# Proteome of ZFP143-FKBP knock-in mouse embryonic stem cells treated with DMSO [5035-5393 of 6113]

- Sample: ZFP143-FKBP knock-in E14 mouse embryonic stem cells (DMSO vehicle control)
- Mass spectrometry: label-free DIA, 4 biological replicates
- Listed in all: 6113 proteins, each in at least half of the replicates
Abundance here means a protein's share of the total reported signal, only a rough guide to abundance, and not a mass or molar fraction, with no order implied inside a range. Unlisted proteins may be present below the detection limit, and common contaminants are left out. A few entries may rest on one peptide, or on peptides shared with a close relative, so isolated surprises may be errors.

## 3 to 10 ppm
- Aagab
- Abca6
- Abhd12
- Acsm4
- Acss2
- Actbl2
- Actn2
- Adam17
- Adam19
- Adissp
- Aftph
- Akt2
- Alg2
- Alkbh2
- Alkbh3
- Alkbh4
- Alms1
- Amd2/Amd1
- Ammecr1
- Ankrd27
- Anpep
- Apbb1ip
- Apc
- Aptx
- Arb2a
- Arfgef2
- Arfip1
- Arhgap11a
- Arhgap23
- Arhgef12
- Arl6ip5
- Arpin
- Atf7
- Aup1
- Bora
- Bphl
- Bst2
- C1s2
- Cacnb2
- Calcoco2
- Camkmt
- Camlg
- Casp7
- Cavin1
- Cbx2
- Ccdc91
- Cchcr1
- Ccnb2
- Ccnl1
- Ccny
- Cdan1
- Cdh20
- Cdk5rap1
- Cdk6
- Cdkal1
- Cdkl5/Cdkl3/Prkd3
- Cdkn2b
- Cenpo
- Cenpq
- Cep350
- Cep57
- Cep97
- Cfp
- Chmp1b2
- Cibar1
- Cic
- Clasrp
- Clip1
- Clspn
- Cmip
- Col18a1
- Coro1a/Coro1c
- Cox6b2
- Ctnnbip1
- Cux1
- Daam1
- Dcaf11
- Dcaf6
- Dcun1d3
- Dennd1b
- Dennd6a
- Dgcr6
- Dhx40
- Dis3l
- Dnph1
- Dph7
- Dpp7
- Dppa3
- Dusp11
- Eea1
- Eif2ak4
- Elf3
- Elovl1
- Engase
- Enox1
- Epb41l3
- Epc2/Epc1
- Epm2aip1
- Ercc2
- Ermp1
- Etnk1
- Evl
- Fam107b
- Fam117a
- Fam169b
- Fam185a
- Fanci
- Fbxo3
- Fig4
- Flcn
- Flywch1
- Fmnl3
- Fnip1
- Folr1
- Foxj3
- Frmd4a
- Frs2
- Fsd1
- Fsip2
- Fut8
- Fyco1
- Gla
- Glrx2
- Gmcl1
- Golph3
- Gon7
- Gpatch2
- Grhl2
- Gripap1
- Guf1
- H2bc18
- H6pd
- Hdac5
- Hdhd5
- Hmgcr
- Hsdl2
- Hyal2
- Ibtk
- Ift74
- Ino80
- Inpp5d
- Ints10
- Ints2
- Ip6k1
- Irgq
- Itfg2
- Itga11
- Itgb6
- Itpr1
- Kazn
- Kbtbd8
- Kctd3
- Kdm4b
- Khnyn
- Kif14
- Kif16b
- Kif3a
- Kifap3
- Kmt5a
- Krt18
- Ksr1
- Lamp2
- Lcn10
- Lin9
- Lrig2
- Lrrc1
- Macrod1
- Man2a1
- Map3k1
- Mbd1
- Mcf2l
- Mcph1
- Mcrs1
- Meak7
- Med12
- Med26
- Mfn1
- Mink1
- Mipep
- Mocs1
- Mpg
- Mprip
- Mrgbp
- Mrm2
- Mrps12
- Mrtfa
- Mtfr1
- Mtmr3
- Mvk
- Myd88
- Myom1
- Myorg
- Naa16
- Nabp2
- Nat9
- Ncoa2
- Ndufaf5
- Nek1
- Nek4
- Net1
- Nf2
- Nfkb1
- Nhsl1
- Nmnat1
- Nt5c2
- Nubpl
- Nucb2
- Otud6a
- Pacrgl
- Pals1
- Pask
- Pbx1
- Pcdhga4
- Pcif1
- Pcyt1b
- Pde4d
- Pigx
- Pkig
- Plekhg3
- Pnkd
- Pnpla2
- Polr1has
- Polr3c
- Polr3d
- Polrmt
- Pomp
- Ppfia3
- Psen1
- Ptprk
- Ptrh1
- Ptrhd1
- Pttg1
- Pwwp2a
- Q3TEI4 Uncharacterized protein C15orf39 homolog
- Q9CPS8 Small membrane A-kinase anchor protein
- Q9CQ90 Uncharacterized protein C9orf85 homolog
- Q9CR55 UPF0547 protein C16orf87 homolog
- Q9D454 Uncharacterized protein CXorf49 homolog
- Rab9b
- Rabgef1
- Rad54b
- Rasa4
- Rb1cc1
- Rbm47
- Rbm4b
- Rbmx2
- Rchy1
- Rcn3
- Rdh13
- Rictor
- Rimoc1
- Rnf135
- Rnf168
- Rnf169
- Rnf34
- Rplp1
- Rps6ka5
- Rragb
- Rtn4ip1
- Sap30l
- Scarb2
- Scnm1
- Septin10
- Serpinb1a
- Sgk3
- Sharpin
- Sirt5
- Six4
- Slc20a2
- Slc23a2
- Slc25a12
- Slc29a1
- Slc35e1
- Slc38a7
- Slc39a4
- Slc4a7
- Smad4
- Smcr8
- Smpd2
- Smtn
- Sox7
- Spag5
- Spats2l
- Spire1
- Spryd4
- Sptlc2
- Ss18l2
- Stag3
- Stau2
- Stxbp1
- Sugp2
- Susd2
- Svil
- Syap1
- Syn1
- Synrg
- Syvn1
- Taf1b
- Taf3
- Taok3
- Tbpl1
- Tcf12
- Tcf7l1
- Tecpr1
- Tepsin
- Tex11
- Tex9
- Tgm2
- Thada
- Thap4
- Tk1
- Tle1/Tle4
- Tmed2
- Tmem165
- Tmem222
- Tmub1
- Tnk2
- Tnpo3
- Tnrc6a
- Tpcn1
- Tprkb
- Traf3ip1
- Tram1
- Trappc2l
- Trarg1
- Trim32
- Trit1
- Trmo
- Trmt13
- Trmt44
- Tsen15
- Ttc28
- Ttf1
- Tti2
- Twsg1
- Txnl4a
- Tysnd1
- Tyw5
- Ube2d2b
- Ubxn2b
- Usp33
- Usp54
- Wdr13
- Xxylt1
- Ythdc2
- Zbtb14
- Zcrb1
- Zdhhc5
- Zfp36l1
- Zfp42
- Zfp62
- Zfp82
- Zic1/Zic2/Zic3/…
- Znf354b
- Znf414
- Znf652
- Znf668
- Zrsr2/Zrsr2-ps1
- Zzz3